== Protein pelota homolog (pelo), Danio rerio ==

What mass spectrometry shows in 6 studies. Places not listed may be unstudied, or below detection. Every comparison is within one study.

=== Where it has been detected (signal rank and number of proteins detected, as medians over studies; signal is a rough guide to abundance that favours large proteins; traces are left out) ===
  retina; #730 of 1300 (1 study)
  embryo; #1600 of 3800 (1 study)
  gastrointestinal tract; #1200 of 1700 (1 study)
  liver; #2200 of 5200 (1 study)
  PAC2 cells; #3200 of 6400 (1 study)
  larval trunk; #3700 of 6800 (1 study)